plsX (Phosphate acyltransferase), Helicobacter pylori [Q9ZMN1]

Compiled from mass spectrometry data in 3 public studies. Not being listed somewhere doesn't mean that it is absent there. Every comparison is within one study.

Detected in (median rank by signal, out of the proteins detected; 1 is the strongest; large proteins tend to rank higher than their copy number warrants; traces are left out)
- cultured cells | #240 of 1100 (3 studies, 150 to 400)

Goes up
- trypsin shaving vs no trypsin, 10 min, unfixed cells, in shaving supernatant of live Helicobacter pylori strain J99 cells: 5.4× (n=4)
- trypsin shaving vs no trypsin, 20 min, unfixed cells, in shaving supernatant of live Helicobacter pylori strain J99 cells: 5.2× (n=4)
- trypsin shaving vs no trypsin, 30 min, unfixed cells, in shaving supernatant of live Helicobacter pylori strain J99 cells: 3.6× (n=4)
- trypsin shaving vs no trypsin, 10 min, PFA-fixed cells, in shaving supernatant of live Helicobacter pylori strain J99 cells: 2.1× (n=4)
- trypsin shaving vs no trypsin, 30 min, PFA-fixed cells, in shaving supernatant of live Helicobacter pylori strain J99 cells: 2.9× (n=4)

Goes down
- luteolin (32 ug/ml, 24 h) vs DMSO, in Helicobacter pylori ATCC 43504 cultures: 2.2× (n=3)